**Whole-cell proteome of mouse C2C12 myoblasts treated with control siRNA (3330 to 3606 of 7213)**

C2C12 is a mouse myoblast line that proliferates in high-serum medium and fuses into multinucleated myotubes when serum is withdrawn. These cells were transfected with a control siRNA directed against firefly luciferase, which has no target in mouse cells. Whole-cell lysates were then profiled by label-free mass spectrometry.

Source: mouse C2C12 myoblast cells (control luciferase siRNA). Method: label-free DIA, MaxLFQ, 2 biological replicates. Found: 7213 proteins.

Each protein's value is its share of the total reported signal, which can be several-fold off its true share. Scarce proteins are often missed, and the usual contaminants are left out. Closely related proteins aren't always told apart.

| Gene | Name | Share (ppm) |
| --- | --- | --- |
| Srbd1 | S1 RNA-binding domain-containing protein 1 | 37 |
| Tacc1 | Transforming acidic coiled-coil-containing protein 1 | 37 |
| Slc27a4 | Long-chain fatty acid transport protein 4 | 37 |
| Lpgat1 | Acyl-CoA:lysophosphatidylglycerol acyltransferase 1 | 37 |
| Stag1 | Cohesin subunit SA-1 | 37 |
| Col12a1 | Collagen alpha-1(XII) chain | 37 |
| Synpo2 | Synaptopodin-2 | 37 |
| Cdk17 | Cyclin-dependent kinase 17 | 37 |
| Wwc2 | Protein WWC2 | 37 |
| Ppp4c | Serine/threonine-protein phosphatase 4 catalytic subunit | 37 |
| Spast | Spastin | 37 |
| Coq6 | Ubiquinone biosynthesis monooxygenase COQ6, mitochondrial | 37 |
| Exoc2 | Exocyst complex component 2 | 37 |
| Pfdn6 | Prefoldin subunit 6 | 37 |
| Prmt3 | Protein arginine N-methyltransferase 3 | 37 |
| Fis1 | Mitochondrial fission 1 protein | 37 |
| Ints14 | Integrator complex subunit 14 | 37 |
| Deptor | DEP domain-containing mTOR-interacting protein | 37 |
| Chkb | Choline/ethanolamine kinase | 37 |
| Bmp2k | BMP-2-inducible protein kinase | 37 |
| Ssu72 | RNA polymerase II subunit A C-terminal domain phosphatase SSU72 | 37 |
| Gtf2b | Transcription initiation factor IIB | 37 |
| Polr1e | DNA-directed RNA polymerase I subunit RPA49 | 37 |
| Noc4l | Nucleolar complex protein 4 homolog | 37 |
| Sirt2 | NAD-dependent protein deacetylase sirtuin-2 | 37 |
| Apbb1ip | Amyloid beta A4 precursor protein-binding family B member 1-interacting protein | 37 |
| Ankrd13a | Ankyrin repeat domain-containing protein 13A | 37 |
| Chd3 | DNA helicase | 37 |
| Gnb3 | Guanine nucleotide-binding protein G(I)/G(S)/G(T) subunit beta-3 | 37 |
| Cdk7 | Cyclin-dependent kinase 7 | 37 |
| Thoc6 | THO complex subunit 6 homolog | 37 |
| Fastkd2 | FAST kinase domain-containing protein 2, mitochondrial | 37 |
| Nipbl | Nipped-B-like protein | 37 |
| Htatsf1 | 17S U2 SnRNP complex component HTATSF1 | 37 |
| Hras | GTPase HRas | 37 |
| Klhdc4 | Kelch domain-containing protein 4 | 37 |
| Frg1 | Protein FRG1 | 36 |
| Ndrg4 | Protein NDRG4 | 36 |
| Skic2 | Superkiller complex protein 2 | 36 |
| Thg1l | Probable tRNA(His) guanylyltransferase | 36 |
| Hemk2 | Methyltransferase HEMK2 | 36 |
| Commd7 | COMM domain-containing protein 7 | 36 |
| Ndufv2 | NADH dehydrogenase [ubiquinone] flavoprotein 2, mitochondrial | 36 |
| Exosc1 | Exosome complex component CSL4 | 36 |
| Rbbp9 | Serine hydrolase RBBP9 | 36 |
| Mink1 | Misshapen-like kinase 1 | 36 |
| Cggbp1 | CGG triplet repeat-binding protein 1 | 36 |
| Hgsnat | Heparan-alpha-glucosaminide N-acetyltransferase | 36 |
| Tle3 | Transducin-like enhancer protein 3 | 36 |
| Ripk3 | Receptor-interacting serine/threonine-protein kinase 3 | 36 |
| Mettl16 | RNA N(6)-adenosine-methyltransferase METTL16 | 36 |
| Gatad2b | Transcriptional repressor p66-beta | 36 |
| Tamm41 | Phosphatidate cytidylyltransferase, mitochondrial | 36 |
| Taf5 | Transcription initiation factor TFIID subunit 5 | 36 |
| Slc9a1 | Sodium/hydrogen exchanger 1 | 36 |
| Mfn1 | Mitofusin-1 | 36 |
| Trim16 | Tripartite motif-containing protein 16 | 36 |
| Polr1d | DNA-directed RNA polymerases I and III subunit RPAC2 | 36 |
| Wdr35 | WD repeat-containing protein 35 | 36 |
| Aamp | Angio-associated migratory protein | 36 |
| Plekhg5 | Pleckstrin homology domain-containing family G member 5 | 36 |
| Fryl | FRY-like transcription coactivator | 36 |
| Gcc2 | GRIP and coiled-coil domain-containing protein 2 | 36 |
| Maea | E3 ubiquitin-protein transferase MAEA | 36 |
| Polr1b | DNA-directed RNA polymerase I subunit RPA2 | 36 |
| Map4k5 | Mitogen-activated protein kinase kinase kinase kinase 5 | 36 |
| Ufc1 | Ubiquitin-fold modifier-conjugating enzyme 1 | 36 |
| Zc3h11a | Zinc finger CCCH domain-containing protein 11A | 36 |
| Tprg1l | Tumor protein p63-regulated gene 1-like protein | 36 |
| Eri3 | ERI1 exoribonuclease 3 | 36 |
| Dok1 | Docking protein 1 | 36 |
| Gripap1 | GRIP1-associated protein 1 | 36 |
| Selenof | Selenoprotein F | 36 |
| Dnase2 | Deoxyribonuclease-2-alpha | 36 |
| Slc15a4 | Solute carrier family 15 member 4 | 36 |
| Armcx1 | Armadillo repeat-containing X-linked protein 1 | 36 |
| Alg2 | Alpha-1,3/1,6-mannosyltransferase ALG2 | 36 |
| Dnajb12 | DnaJ homolog subfamily B member 12 | 36 |
| Gabarapl2 | Gamma-aminobutyric acid receptor-associated protein-like 2 | 36 |
| Mrc2 | C-type mannose receptor 2 | 36 |
| Dnajb14 | DnaJ homolog subfamily B member 14 | 36 |
| Sgpp1 | Sphingosine-1-phosphate phosphatase 1 | 36 |
| Taco1 | Translational activator of cytochrome c oxidase 1 | 36 |
| Nid1 | Nidogen-1 | 36 |
| Carnmt1 | Carnosine N-methyltransferase | 36 |
| Mrps24 | Small ribosomal subunit protein uS3m | 36 |
| Abhd4 | (Lyso)-N-acylphosphatidylethanolamine lipase | 36 |
| Ppp4r2 | Serine/threonine-protein phosphatase 4 regulatory subunit 2 | 36 |
| Mta3 | Metastasis-associated protein MTA3 | 36 |
| Dyrk1a | Dual specificity tyrosine-phosphorylation-regulated kinase 1A | 36 |
| Katna1 | Katanin p60 ATPase-containing subunit A1 | 36 |
| L3mbtl3 | Lethal(3)malignant brain tumor-like protein 3 | 36 |
| Plaat3 | Phospholipase A and acyltransferase 3 | 35 |
| Pbx1 | Pre-B-cell leukemia transcription factor 1 | 35 |
| Cherp | Calcium homeostasis endoplasmic reticulum protein | 35 |
| Ppp4r3b | Serine/threonine-protein phosphatase 4 regulatory subunit 3B | 35 |
| Ppp1r12c | Protein phosphatase 1 regulatory subunit 12C | 35 |
| Lman2l | VIP36-like protein | 35 |
| Pon2 | Serum paraoxonase/arylesterase 2 | 35 |
| Chtop | Chromatin target of PRMT1 protein | 35 |
| Tango2 | Transport and Golgi organization 2 homolog | 35 |
| Snta1 | Alpha-1-syntrophin | 35 |
| Upp1 | Uridine phosphorylase 1 | 35 |
| Sbno1 | Protein strawberry notch homolog 1 | 35 |
| Tbca | Tubulin-specific chaperone A | 35 |
| Trip6 | Thyroid receptor-interacting protein 6 | 35 |
| Lsm7 | U6 snRNA-associated Sm-like protein LSm7 | 35 |
| Rtkn | Rhotekin | 35 |
| Nol10 | Nucleolar protein 10 | 35 |
| Tbc1d8b | TBC1 domain family member 8B | 35 |
| Tbc1d10a | TBC1 domain family member 10A | 35 |
| Unc119b | Protein unc-119 homolog B | 35 |
| Pla2g4a | Cytosolic phospholipase A2 | 35 |
| Mrps31 | Small ribosomal subunit protein mS31 | 35 |
| Pfkfb4 | 6-phosphofructo-2-kinase/fructose-2,6-bisphosphatase 4 | 35 |
| Gulp1 | PTB domain-containing engulfment adapter protein 1 | 35 |
| Nudt4 | Diphosphoinositol polyphosphate phosphohydrolase 2 | 35 |
| Saal1 | Protein SAAL1 | 35 |
| Utp14a | U3 small nucleolar RNA-associated protein 14 homolog A | 35 |
| Glmn | Glomulin | 35 |
| Nrf1 | Nuclear respiratory factor 1 | 35 |
| Rars2 | Probable arginine--tRNA ligase, mitochondrial | 35 |
| Nid2 | Nidogen-2 | 35 |
| Acvr1 | Activin receptor type-1 | 35 |
| Sec24a | Protein transport protein Sec24A | 35 |
| Slc35f6 | Solute carrier family 35 member F6 | 35 |
| Spats2 | Spermatogenesis-associated serine-rich protein 2 | 35 |
| Washc3 | WASH complex subunit 3 | 35 |
| Uggt2 | UDP-glucose glycoprotein glucosyltransferase 2 | 35 |
| Nadk | NAD kinase | 35 |
| Mrps33 | Small ribosomal subunit protein mS33 | 35 |
| Wbp4 | WW domain-binding protein 4 | 35 |
| Smpdl3b | Acid sphingomyelinase-like phosphodiesterase 3b | 35 |
| Cdc123 | Translation initiation factor eIF2 assembly protein | 35 |
| Man1c1 | alpha-1,2-Mannosidase | 35 |
| Polb | DNA polymerase beta | 35 |
| Mff | Mitochondrial fission factor | 35 |
| Cd47 | Leukocyte surface antigen CD47 | 35 |
| Kifap3 | Kinesin-associated protein 3 | 35 |
| Mcmbp | Mini-chromosome maintenance complex-binding protein | 35 |
| Clasp2 | CLIP-associating protein 2 | 35 |
| Col3a1 | Collagen alpha-1(III) chain | 35 |
| Abcc5 | ATP-binding cassette sub-family C member 5 | 35 |
| Ddx31 | ATP-dependent DNA helicase DDX31 | 35 |
| Ext2 | Exostosin-2 | 35 |
| Ints7 | Integrator complex subunit 7 | 35 |
| Hnrnph3 | Heterogeneous nuclear ribonucleoprotein H3 | 35 |
| Igfbp2 | Insulin-like growth factor-binding protein 2 | 35 |
| Mapre2 | Microtubule-associated protein RP/EB family member 2 | 35 |
| Tubgcp3 | Gamma-tubulin complex component 3 | 35 |
| Ipo8 | Importin-8 | 35 |
| Supv3l1 | ATP-dependent RNA helicase SUPV3L1, mitochondrial | 35 |
| Clta | Clathrin light chain A | 35 |
| Med16 | Mediator of RNA polymerase II transcription subunit 16 | 34 |
| Ccdc12 | Coiled-coil domain-containing protein 12 | 34 |
| Rpap3 | RNA polymerase II-associated protein 3 | 34 |
| Mipep | Mitochondrial intermediate peptidase | 34 |
| Nelfcd | Negative elongation factor D | 34 |
| Homer3 | Homer protein homolog 3 | 34 |
| Plch1 | 1-phosphatidylinositol 4,5-bisphosphate phosphodiesterase eta-1 | 34 |
| Card19 | Caspase recruitment domain-containing protein 19 | 34 |
| Hsdl2 | Hydroxysteroid dehydrogenase-like protein 2 | 34 |
| Smpd2 | Sphingomyelin phosphodiesterase 2 | 34 |
| Bcap29 | B-cell receptor-associated protein 29 | 34 |
| Mad2l1bp | MAD2L1-binding protein | 34 |
| Dhcr7 | 7-dehydrocholesterol reductase | 34 |
| Mtmr10 | Myotubularin-related protein 10 | 34 |
| Tdrd3 | Tudor domain-containing protein 3 | 34 |
| Vps4a | Vacuolar protein sorting-associated protein 4A | 34 |
| Tsc1 | Hamartin | 34 |
| Orc3 | Origin recognition complex subunit 3 | 34 |
| Pmm1 | Phosphomannomutase 1 | 34 |
| Tnip1 | TNFAIP3-interacting protein 1 | 34 |
| Sphk2 | Sphingosine kinase 2 | 34 |
| Rufy2 | RUN and FYVE domain-containing protein 2 | 34 |
| Myadm | Myeloid-associated differentiation marker | 34 |
| Wiz | Protein Wiz | 34 |
| Dhrs3 | Short-chain dehydrogenase/reductase 3 | 34 |
| Qrich1 | Transcriptional regulator QRICH1 | 34 |
| Vps50 | Syndetin | 34 |
| Megf10 | Multiple epidermal growth factor-like domains protein 10 | 34 |
| Cwc22 | Pre-mRNA-splicing factor CWC22 homolog | 34 |
| Ngef | Ephexin-1 | 34 |
| Tom1l2 | TOM1-like protein 2 | 34 |
| Mrps23 | Small ribosomal subunit protein mS23 | 34 |
| Lama5 | Laminin subunit alpha-5 | 34 |
| Bpnt1 | 3'(2'),5'-bisphosphate nucleotidase 1 | 34 |
| Man1a2 | Mannosyl-oligosaccharide 1,2-alpha-mannosidase IB | 34 |
| Asb6 | Ankyrin repeat and SOCS box protein 6 | 34 |
| Ddx41 | Probable ATP-dependent RNA helicase DDX41 | 34 |
| Pwp2 | Periodic tryptophan protein 2 homolog | 34 |
| Zfp638 | Zinc finger protein 638 | 34 |
| Coq5 | 2-methoxy-6-polyprenyl-1,4-benzoquinol methylase, mitochondrial | 34 |
| Kif11 | Kinesin-like protein KIF11 | 34 |
| Diaph3 | Protein diaphanous homolog 3 | 34 |
| Ptar1 | Protein prenyltransferase alpha subunit repeat-containing 1 | 34 |
| Fcgrt | IgG receptor FcRn large subunit p51 | 34 |
| Anp32e | Acidic leucine-rich nuclear phosphoprotein 32 family member E | 34 |
| Itprid2 | Protein ITPRID2 | 34 |
| Wdr33 | pre-mRNA 3' end processing protein WDR33 | 34 |
| Ptpmt1 | Phosphatidylglycerophosphatase and protein-tyrosine phosphatase 1 | 34 |
| Phf2 | Lysine-specific demethylase PHF2 | 34 |
| Drap1 | Dr1-associated corepressor | 34 |
| Ecsit | Evolutionarily conserved signaling intermediate in Toll pathway, mitochondrial | 34 |
| Polr2g | DNA-directed RNA polymerase II subunit RPB7 | 34 |
| Ncor2 | Nuclear receptor corepressor 2 | 34 |
| Plxna1 | Plexin-A1 | 34 |
| Rasa4 | Ras GTPase-activating protein 4 | 34 |
| Ccnd1 | G1/S-specific cyclin-D1 | 34 |
| Efhd1 | EF-hand domain-containing protein D1 | 34 |
| Rab11fip5 | Rab11 family-interacting protein 5 | 34 |
| Phlda3 | Pleckstrin homology-like domain family A member 3 | 33 |
| Sec16a | Protein transport protein Sec16A | 33 |
| Dimt1 | Dimethyladenosine transferase | 33 |
| Polr1a | DNA-directed RNA polymerase I subunit RPA1 | 33 |
| Fhip2a | FHF complex subunit HOOK interacting protein 2A | 33 |
| Ndufb10 | NADH dehydrogenase [ubiquinone] 1 beta subcomplex subunit 10 | 33 |
| Rmdn1 | Regulator of microtubule dynamics protein 1 | 33 |
| Rmdn3 | Regulator of microtubule dynamics protein 3 | 33 |
| Atp6ap2 | Renin receptor | 33 |
| Stbd1 | Starch-binding domain-containing protein 1 | 33 |
| Tst | Thiosulfate sulfurtransferase | 33 |
| Ccdc50 | Coiled-coil domain-containing protein 50 | 33 |
| Slc9a9 | Sodium/hydrogen exchanger 9 | 33 |
| Tut7 | Terminal uridylyltransferase 7 | 33 |
| Scrn3 | Secernin-3 | 33 |
| Crot | Peroxisomal carnitine O-octanoyltransferase | 33 |
| Gpkow | G-patch domain and KOW motifs-containing protein | 33 |
| Peg3 | Paternally-expressed gene 3 protein | 33 |
| Rcl1 | RNA 3'-terminal phosphate cyclase-like protein | 33 |
| Maged2 | MAGE family member D2 | 33 |
| Kmt2d | Histone-lysine N-methyltransferase 2D | 33 |
| Cdc40 | Pre-mRNA-processing factor 17 | 33 |
| Wdr81 | WD repeat-containing protein 81 | 33 |
| Pitpnm1 | Membrane-associated phosphatidylinositol transfer protein 1 | 33 |
| Trim33 | E3 ubiquitin-protein ligase TRIM33 | 33 |
| Edem3 | ER degradation-enhancing alpha-mannosidase-like protein 3 | 33 |
| Thyn1 | Thymocyte nuclear protein 1 | 33 |
| Naa40 | N-alpha-acetyltransferase 40 | 33 |
| Krt19 | Keratin, type I cytoskeletal 19 | 33 |
| Mettl14 | N(6)-adenosine-methyltransferase non-catalytic subunit METTL14 | 33 |
| Ints12 | Integrator complex subunit 12 | 33 |
| Mcub | Calcium uniporter regulatory subunit MCUb, mitochondrial | 33 |
| Kif15 | Kinesin-like protein KIF15 | 33 |
| IntS13 | Integrator complex subunit 13 | 33 |
| Cog5 | Conserved oligomeric Golgi complex subunit 5 | 33 |
| Uchl1 | Ubiquitin carboxyl-terminal hydrolase isozyme L1 | 33 |
| Exosc6 | Exosome complex component MTR3 | 33 |
| Tbc1d22a | TBC1 domain family member 22A | 33 |
| Chid1 | Chitinase domain-containing protein 1 | 33 |
| Ubxn7 | UBX domain-containing protein 7 | 33 |
| Gys1 | Glycogen [starch] synthase, muscle | 33 |
| Nmd3 | 60S ribosomal export protein NMD3 | 33 |
| Kat7 | Histone acetyltransferase KAT7 | 33 |
| Zwilch | Protein zwilch homolog | 33 |
| Fam210a | Protein FAM210A | 33 |
| Hsd17b11 | Estradiol 17-beta-dehydrogenase 11 | 33 |
| Bcar3 | Breast cancer anti-estrogen resistance protein 3 homolog | 33 |
| Afap1 | Actin filament-associated protein 1 | 33 |
| Arid1a | AT-rich interactive domain-containing protein 1A | 33 |
| Shoc2 | Leucine-rich repeat protein SHOC-2 | 33 |
| Col4a2 | Collagen alpha-2(IV) chain | 33 |
| Kbtbd11 | Kelch repeat and BTB domain-containing protein 11 | 33 |
| Bnip2 | BCL2/adenovirus E1B 19 kDa protein-interacting protein 2 | 33 |
| Gtf3c5 | General transcription factor 3C polypeptide 5 | 33 |
| Uxs1 | UDP-glucuronic acid decarboxylase 1 | 33 |
| Atp2b4 | Plasma membrane calcium-transporting ATPase 4 | 33 |
| Vps52 | Vacuolar protein sorting-associated protein 52 homolog | 33 |
| Dcun1d1 | DCN1-like protein 1 | 32 |
| Trmt10c | tRNA methyltransferase 10 homolog C | 32 |
| Rela | Transcription factor p65 | 32 |
| Commd5 | COMM domain-containing protein 5 | 32 |
| Mtx2 | Metaxin-2 | 32 |
| Zbtb7a | Zinc finger and BTB domain-containing protein 7A | 32 |
| Ndufaf2 | NADH dehydrogenase [ubiquinone] 1 alpha subcomplex assembly factor 2 | 32 |
| Crnkl1 | Crooked neck-like protein 1 | 32 |
| Snx8 | Sorting nexin-8 | 32 |